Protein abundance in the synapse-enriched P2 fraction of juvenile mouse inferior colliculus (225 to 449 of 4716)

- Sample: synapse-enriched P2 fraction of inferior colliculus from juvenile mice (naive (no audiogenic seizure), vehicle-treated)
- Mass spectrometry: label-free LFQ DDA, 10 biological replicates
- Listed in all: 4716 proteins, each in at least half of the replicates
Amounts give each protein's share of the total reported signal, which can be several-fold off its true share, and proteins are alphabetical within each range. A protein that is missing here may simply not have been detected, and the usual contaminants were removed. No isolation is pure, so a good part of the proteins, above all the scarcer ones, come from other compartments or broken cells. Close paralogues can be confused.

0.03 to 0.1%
- Acot7 – Cytosolic acyl coenzyme A thioester hydrolase | usual location: cytoplasm and cytosol
- Acsl6 – Long-chain-fatty-acid--CoA ligase 6 | usual location: mitochondrion and peroxisome
- Actbl2 – Beta-actin-like protein 2 | usual location: cytoplasm and cytoskeleton
- Actr1a – Alpha-centractin | usual location: cytoplasm and cytoskeleton
- Actr1b – Beta-centractin | usual location: cytoplasm and cytoskeleton
- Ak1 – Adenylate kinase isoenzyme 1 | usual location: cytoplasm
- Alb – Albumin | usual location: secreted
- Aldh5a1 – Succinate-semialdehyde dehydrogenase, mitochondrial | usual location: mitochondrion
- Ampd3 – AMP deaminase 3
- Amph – Amphiphysin | usual location: cytoplasmic vesicle and secretory vesicle
- Ank2 – Ankyrin 2, brain
- Ap1b1 – AP-1 complex subunit beta-1 | usual location: cytoplasmic vesicle and clathrin-coated vesicle membrane
- Ap2a2 – AP-2 complex subunit alpha-2 | usual location: cell membrane and membrane
- Arf3 – ADP-ribosylation factor 3 | usual location: Golgi and cytoplasm
- Atp2a2 – Sarcoplasmic/endoplasmic reticulum calcium ATPase 2 | usual location: endoplasmic reticulum and sarcoplasmic reticulum membrane
- Atp2b3 – Calcium-transporting ATPase
- Atp6v1c1 – V-type proton ATPase subunit C 1 | usual location: cytoplasmic vesicle and secretory vesicle
- Atp6v1f – V-type proton ATPase subunit F | usual location: cytoplasmic vesicle and secretory vesicle
- Atp6v1g2 – V-type proton ATPase subunit G 2 | usual location: melanosome and cytoplasmic vesicle
- Atp6v1h – V-type proton ATPase subunit H | usual location: cytoplasmic vesicle and clathrin-coated vesicle membrane
- Auh – Methylglutaconyl-CoA hydratase, mitochondrial | usual location: mitochondrion
- Ca2 – Carbonic anhydrase 2 | usual location: cytoplasm and cell membrane
- Cadm2 – Cell adhesion molecule 2 | usual location: cell membrane and synapse
- Cadm3 – Cell adhesion molecule 3 | usual location: cell membrane and cell junction
- Calb2 – Calretinin | usual location: synapse and cell projection
- Camk2g – Calcium/calmodulin-dependent protein kinase type II subunit gamma | usual location: sarcoplasmic reticulum membrane
- Canx – Calnexin | usual location: endoplasmic reticulum and mitochondrion
- Cap1 – Adenylyl cyclase-associated protein 1 | usual location: cell membrane
- Capza2 – F-actin-capping protein subunit alpha-2
- Cct6a – T-complex protein 1 subunit zeta | usual location: cytoplasm
- Cd47 – Leukocyte surface antigen CD47 | usual location: cell membrane
- Cdc42 – Cell division control protein 42 homolog | usual location: cell membrane and midbody
- Chchd3 – MICOS complex subunit Mic19 | usual location: mitochondrion and cytoplasm
- Clta – Clathrin light chain
- Cltb – Clathrin light chain B | usual location: cytoplasmic vesicle membrane and membrane
- Cplx2 – Complexin-2 | usual location: cytoplasm and cytosol
- Crmp1 – Dihydropyrimidinase-related protein 1
- Cyc1 – Cytochrome c1, heme protein, mitochondrial | usual location: mitochondrion
- Ddah1 – N(G),N(G)-dimethylarginine dimethylaminohydrolase 1
- Dlat – Dihydrolipoyllysine-residue acetyltransferase component of pyruvate dehydrogenase complex, mitochondrial | usual location: mitochondrion
- Dpp6 – A-type potassium channel modulatory protein DPP6 | usual location: cell membrane
- Dpysl5 – Dihydropyrimidinase-related protein 5 | usual location: cytoplasm
- Dync1h1 – Cytoplasmic dynein 1 heavy chain 1 | usual location: cytoplasm and cytoskeleton
- Dynll1 – Dynein light chain 1, cytoplasmic | usual location: cytoplasm and cytoskeleton
- Echs1 – Enoyl-CoA hydratase, mitochondrial | usual location: mitochondrion
- Eef1b – Elongation factor 1-beta
- Eef1g – Elongation factor 1-gamma
- Eef2 – Elongation factor 2 | usual location: cytoplasm and nucleus
- Eif4a2 – Eukaryotic initiation factor 4A-II
- Eif4h – Eukaryotic translation initiation factor 4H | usual location: cytoplasm and perinuclear region
- Eif5a – Eukaryotic translation initiation factor 5A-1 | usual location: cytoplasm and nucleus
- Epb41l1 – Erythrocyte membrane protein band 4.1 like 1
- Epb41l2 – Epb4.1l2 protein
- Epb41l3 – Band 4.1-like protein 3 | usual location: cytoplasm and cytoskeleton
- Esyt1 – Extended synaptotagmin-1 | usual location: endoplasmic reticulum and cell membrane
- Fabp5 – Fatty acid-binding protein 5 | usual location: cytoplasm and nucleus
- Fabp7 – Fatty acid-binding protein, brain | usual location: cytoplasm
- Fh – Fumarate hydratase, mitochondrial | usual location: mitochondrion and cytoplasm
- Fkbp1a – Peptidyl-prolyl cis-trans isomerase FKBP1A | usual location: cytoplasm and cytosol
- Fth1 – Ferritin heavy chain | usual location: cytoplasm and cytoplasmic vesicle
- Gad2 – Glutamate decarboxylase 2 | usual location: cytoplasm and cytosol
- Gatd3 – Glutamine amidotransferase-like class 1 domain-containing protein 3, mitochondrial | usual location: mitochondrion
- Gdap1l1 – Ganglioside-induced differentiation-associated protein 1-like 1
- Gfap – Glial fibrillary acidic protein | usual location: cytoplasm
- Gnai2 – Guanine nucleotide-binding protein G(i) subunit alpha-2 | usual location: cytoplasm and cytoskeleton
- Gnaq – Guanine nucleotide-binding protein G(q) subunit alpha | usual location: cell membrane and Golgi
- Got1 – Aspartate aminotransferase, cytoplasmic | usual location: cytoplasm
- Gpd2 – Glycerol-3-phosphate dehydrogenase, mitochondrial | usual location: mitochondrion
- Gpm6a – Neuronal membrane glycoprotein M6-a | usual location: cell membrane and cell projection
- Gstm1 – Glutathione S-transferase Mu 1 | usual location: cytoplasm
- Gstp1/Gstp2 – Glutathione S-transferase P 1 | usual location: cytoplasm and mitochondrion
- H1-2 – Histone H1.2 | usual location: nucleus and chromosome
- H3c2 – Histone H3.2 | usual location: nucleus and chromosome
- Hint1 – Adenosine 5'-monophosphoramidase HINT1 | usual location: cytoplasm and nucleus
- Hist2h2aa1/H2ac20 – Histone H2A type 2-A | usual location: nucleus and chromosome
- Hras – GTPase HRas | usual location: cell membrane and Golgi
- Hsd17b10 – 3-hydroxyacyl-CoA dehydrogenase type-2 | usual location: mitochondrion
- Hspa4 – Heat shock 70 kDa protein 4 | usual location: cytoplasm
- Hspa9 – Stress-70 protein, mitochondrial | usual location: mitochondrion and nucleus
- Huwe1 – E3 ubiquitin-protein ligase HUWE1 | usual location: cytoplasm and nucleus
- Idh3g – Isocitrate dehydrogenase [NAD] subunit gamma 1, mitochondrial | usual location: mitochondrion
- Immt – MICOS complex subunit Mic60 | usual location: mitochondrion
- Ldha – L-lactate dehydrogenase A chain | usual location: cytoplasm
- Ly6h – Lymphocyte antigen 6H | usual location: cell membrane
- Map1a – Microtubule-associated protein 1A | usual location: cytoplasm and cytoskeleton
- Map1b – Microtubule-associated protein 1B | usual location: cytoplasm and cytoskeleton
- Map2k1 – Dual specificity mitogen-activated protein kinase kinase 1 | usual location: cytoplasm and cytoskeleton
- Map6 – Microtubule-associated protein 6 | usual location: cytoplasm and cytoskeleton
- Mapre3 – Microtubule-associated protein RP/EB family member 3 | usual location: cytoplasm and cytoskeleton
- Mif – Macrophage migration inhibitory factor | usual location: secreted and cytoplasm
- Mtco2 – Cytochrome c oxidase subunit 2 | usual location: mitochondrion
- Naca – Nascent polypeptide-associated complex subunit alpha, muscle-specific form | usual location: cytoplasm and nucleus
- Napg – Gamma-soluble NSF attachment protein | usual location: membrane and Golgi
- Ncam2 – Neural cell adhesion molecule 2 | usual location: cell membrane
- Ndrg2 – Protein NDRG2 | usual location: cytoplasm and perinuclear region
- Ndufa10 – NADH dehydrogenase [ubiquinone] 1 alpha subcomplex subunit 10, mitochondrial | usual location: mitochondrion
- Ndufa11 – NADH dehydrogenase [ubiquinone] 1 alpha subcomplex subunit 11 | usual location: mitochondrion
- Ndufa12 – NADH dehydrogenase [ubiquinone] 1 alpha subcomplex subunit 12 | usual location: mitochondrion
- Ndufa5 – NADH dehydrogenase [ubiquinone] 1 alpha subcomplex subunit 5 | usual location: mitochondrion
- Ndufa7 – NADH dehydrogenase [ubiquinone] 1 alpha subcomplex subunit 7 | usual location: mitochondrion
- Ndufa9 – NADH dehydrogenase [ubiquinone] 1 alpha subcomplex subunit 9, mitochondrial | usual location: mitochondrion
- Ndufab1 – Acyl carrier protein, mitochondrial | usual location: mitochondrion
- Ndufb10 – NADH dehydrogenase [ubiquinone] 1 beta subcomplex subunit 10 | usual location: mitochondrion
- Ndufb4 – NADH dehydrogenase [ubiquinone] 1 beta subcomplex subunit 4 | usual location: mitochondrion
- Ndufs2 – NADH dehydrogenase [ubiquinone] iron-sulfur protein 2, mitochondrial | usual location: mitochondrion
- Ndufs3 – NADH dehydrogenase [ubiquinone] iron-sulfur protein 3, mitochondrial | usual location: mitochondrion
- Ndufs4 – NADH dehydrogenase [ubiquinone] iron-sulfur protein 4, mitochondrial | usual location: mitochondrion
- Ndufs7 – NADH dehydrogenase [ubiquinone] iron-sulfur protein 7, mitochondrial | usual location: mitochondrion
- Ndufv1 – NADH dehydrogenase [ubiquinone] flavoprotein 1, mitochondrial | usual location: mitochondrion
- Nf1 – Neurofibromin | usual location: nucleus and nucleolus
- Nipsnap1 – Protein NipSnap homolog 1 | usual location: mitochondrion
- Nptn – Neuroplastin | usual location: cell membrane and postsynaptic density
- Ntm – Neurotrimin | usual location: cell membrane
- Ogdh – 2-oxoglutarate dehydrogenase complex component E1 | usual location: mitochondrion and nucleus
- Opcml – Opioid binding protein/cell adhesion molecule-like
- Pacsin1 – Protein kinase C and casein kinase substrate in neurons protein 1 | usual location: cytoplasm and cell projection
- Palm – Paralemmin-1 | usual location: cell membrane and cell projection
- Park7 – Parkinson disease protein 7 homolog | usual location: cell membrane and cytoplasm
- Pc – Pyruvate carboxylase, mitochondrial | usual location: mitochondrion
- Pcsk1n – ProSAAS | usual location: secreted and Golgi
- Pdxk – Pyridoxal kinase | usual location: cytoplasm and cytosol
- Pex14 – Peroxisomal membrane protein PEX14 | usual location: peroxisome
- Pfkm – ATP-dependent 6-phosphofructokinase, muscle type | usual location: cytoplasm and cell projection
- Pfn2 – Profilin-2 | usual location: cytoplasm and cytoskeleton
- Phb1 – Prohibitin 1 | usual location: mitochondrion and nucleus
- Ppp1cb – Serine/threonine-protein phosphatase PP1-beta catalytic subunit | usual location: cytoplasm and nucleus
- Ppp3ca – Protein phosphatase 3 catalytic subunit alpha | usual location: cytoplasm and cell membrane
- Prkaca – cAMP-dependent protein kinase catalytic subunit alpha | usual location: cytoplasm and cell membrane
- Prrt2 – Proline-rich transmembrane protein 2 | usual location: cell membrane and presynaptic cell membrane
- Ptprz1 – Receptor-type tyrosine-protein phosphatase zeta | usual location: cell membrane and secreted
- Pvalb – Parvalbumin alpha
- Rab11b – Ras-related protein Rab-11B | usual location: recycling endosome membrane and cytoplasmic vesicle
- Rab14 – Ras-related protein Rab-14 | usual location: recycling endosome and early endosome membrane
- Rab2a – Ras-related protein Rab-2A | usual location: endoplasmic reticulum and melanosome
- Rab3d – Ras-related protein Rab-3D | usual location: cell membrane
- Rab5b – Ras-related protein Rab-5B | usual location: cell membrane and early endosome membrane
- Rap1a – Ras-related protein Rap-1A | usual location: cell membrane and cell junction
- Reep5 – Receptor expression-enhancing protein
- Rhoa – Transforming protein RhoA | usual location: cell membrane and cytoplasm
- Rhob – Rho-related GTP-binding protein RhoB | usual location: late endosome membrane and cell membrane
- Rpl10a – Large ribosomal subunit protein uL1 | usual location: cytoplasm
- Rpl11 – Large ribosomal subunit protein uL5 | usual location: nucleus and nucleolus
- Rpl12 – Large ribosomal subunit protein uL11 | usual location: cytoplasm
- Rpl13 – Large ribosomal subunit protein eL13 | usual location: cytoplasm
- Rpl13a – Large ribosomal subunit protein uL13 | usual location: cytoplasm
- Rpl15 – Large ribosomal subunit protein eL15 | usual location: cytoplasm
- Rpl17 – Large ribosomal subunit protein uL22 | usual location: cytoplasm
- Rpl21 – Large ribosomal subunit protein eL21 | usual location: cytoplasm and cytosol
- Rpl23 – Large ribosomal subunit protein uL14 | usual location: cytoplasm
- Rpl23a – Large ribosomal subunit protein uL23 | usual location: cytoplasm and nucleus
- Rpl26 – Large ribosomal subunit protein uL24 | usual location: cytoplasm
- Rpl27 – Large ribosomal subunit protein eL27 | usual location: cytoplasm and cytosol
- Rpl27a – Large ribosomal subunit protein uL15 | usual location: cytoplasm
- Rpl28 – Large ribosomal subunit protein eL28 | usual location: cytoplasm
- Rpl29 – Large ribosomal subunit protein eL29 | usual location: cytoplasm
- Rpl3 – Large ribosomal subunit protein uL3 | usual location: nucleus and nucleolus
- Rpl30 – Large ribosomal subunit protein eL30 | usual location: cytoplasm
- Rpl31 – Large ribosomal subunit protein eL31 | usual location: cytoplasm
- Rpl35 – Large ribosomal subunit protein uL29 | usual location: cytoplasm
- Rpl37a – Large ribosomal subunit protein eL43 | usual location: cytoplasm
- Rpl5 – Large ribosomal subunit protein uL18 | usual location: cytoplasm and nucleus
- Rpl6 – Large ribosomal subunit protein eL6 | usual location: cytoplasm and cytosol
- Rpl7 – Large ribosomal subunit protein uL30 | usual location: cytoplasm
- Rpl7a – Large ribosomal subunit protein eL8 | usual location: cytoplasm
- Rps10
- Rps11 – Small ribosomal subunit protein uS17 | usual location: cytoplasm and nucleus
- Rps13 – Small ribosomal subunit protein uS15 | usual location: cytoplasm and nucleus
- Rps14 – Small ribosomal subunit protein uS11 | usual location: cytoplasm and nucleus
- Rps15 – Small ribosomal subunit protein uS19 | usual location: cytoplasm
- Rps16 – Small ribosomal subunit protein uS9 | usual location: cytoplasm and nucleus
- Rps18 – Small ribosomal subunit protein uS13 | usual location: cytoplasm
- Rps19 – Small ribosomal subunit protein eS19 | usual location: cytoplasm and nucleus
- Rps2 – Small ribosomal subunit protein uS5 | usual location: cytoplasm and nucleus
- Rps21 – Small ribosomal subunit protein eS21 | usual location: cytoplasm and cytosol
- Rps23 – Small ribosomal subunit protein uS12 | usual location: cytoplasm and cytosol
- Rps25 – Small ribosomal subunit protein eS25 | usual location: cytoplasm
- Rps28 – Small ribosomal subunit protein eS28 | usual location: cytoplasm and cytosol
- Rps29 – Small ribosomal subunit protein uS14 | usual location: cytoplasm and cytosol
- Rps3 – Small ribosomal subunit protein uS3 | usual location: cytoplasm and nucleus
- Rps3a – Small ribosomal subunit protein eS1 | usual location: cytoplasm and nucleus
- Rps6 – Small ribosomal subunit protein eS6 | usual location: cytoplasm and nucleus
- Rps8 – Small ribosomal subunit protein eS8 | usual location: cytoplasm and membrane
- Rps9 – Small ribosomal subunit protein uS4 | usual location: cytoplasm and nucleus
- Rtn1 – Reticulon-1 | usual location: endoplasmic reticulum and Golgi
- Rtn3 – Reticulon-3 | usual location: endoplasmic reticulum and Golgi
- Rtn4 – Reticulon-4 | usual location: endoplasmic reticulum and cell membrane
- S100b – Protein S100-B | usual location: cytoplasm and nucleus
- Scamp1 – Secretory carrier-associated membrane protein 1 | usual location: Golgi and recycling endosome membrane
- Sdha – Succinate dehydrogenase [ubiquinone] flavoprotein subunit, mitochondrial | usual location: mitochondrion
- Sdhb – Succinate dehydrogenase [ubiquinone] iron-sulfur subunit, mitochondrial | usual location: mitochondrion
- Septin3 – Neuronal-specific septin-3 | usual location: cytoplasm and cytoskeleton
- Septin6 – Septin-6 | usual location: cytoplasm and cytoskeleton
- Sh3gl2 – Endophilin-A1 | usual location: cytoplasm and membrane
- Sirt2 – NAD-dependent protein deacetylase sirtuin-2 | usual location: nucleus and cytoplasm
- Slc17a6 – Vesicular glutamate transporter 2 | usual location: cytoplasmic vesicle and secretory vesicle
- Slc1a3 – Excitatory amino acid transporter 1 | usual location: cell membrane
- Slc25a12 – Electrogenic aspartate/glutamate antiporter SLC25A12, mitochondrial | usual location: mitochondrion
- Slc32a1 – Vesicular inhibitory amino acid transporter | usual location: cytoplasmic vesicle membrane and presynapse
- Snap91 – Clathrin coat assembly protein AP180 | usual location: cell membrane and membrane
- Sod1 – Superoxide dismutase [Cu-Zn] | usual location: cytoplasm and nucleus
- Stip1 – Stress-induced-phosphoprotein 1 | usual location: cytoplasm and nucleus
- Stmn1 – Stathmin | usual location: cytoplasm and cytoskeleton
- Stmn2 – Stathmin-2 | usual location: cytoplasm and perinuclear region
- Stx12 – Syntaxin-12 | usual location: endosome membrane and Golgi
- Stx1a – Syntaxin-1A | usual location: cytoplasmic vesicle and secretory vesicle
- Sucla2 – Succinate--CoA ligase [ADP-forming] subunit beta, mitochondrial | usual location: mitochondrion
- Suclg1 – Succinate--CoA ligase [ADP/GDP-forming] subunit alpha, mitochondrial | usual location: mitochondrion
- Syp – Synaptophysin | usual location: cytoplasmic vesicle and secretory vesicle
- Syt2 – Synaptotagmin-2 | usual location: cytoplasmic vesicle and secretory vesicle
- Tfam – Transcription factor A, mitochondrial | usual location: mitochondrion and nucleus
- Tkt – Transketolase
- Tnr – Tenascin-R | usual location: secreted and extracellular space
- Tomm70 – Mitochondrial import receptor subunit TOM70 | usual location: mitochondrion
- Tppp3 – Tubulin polymerization-promoting protein family member 3 | usual location: cytoplasm and cytoskeleton
- Tuba4a – Tubulin alpha-4A chain | usual location: cytoplasm and cytoskeleton
- Tubb6 – Tubulin beta-6 chain | usual location: cytoplasm and cytoskeleton
- Tufm – Elongation factor Tu, mitochondrial | usual location: mitochondrion
- Txn – Thioredoxin | usual location: nucleus and cytoplasm
- Uqcrh – Cytochrome b-c1 complex subunit 6, mitochondrial | usual location: mitochondrion
- Uqcrq – Cytochrome b-c1 complex subunit 8 | usual location: mitochondrion
- Vapa – Vesicle-associated membrane protein-associated protein A | usual location: endoplasmic reticulum and cell membrane
- Vapb – Vesicle-associated membrane protein-associated protein B | usual location: endoplasmic reticulum
- Vat1l – Synaptic vesicle membrane protein VAT-1 homolog-like
- Vcp – Transitional endoplasmic reticulum ATPase | usual location: cytoplasm and cytosol
- Wwc2 – Protein WWC2 | usual location: cytoplasm and cytosol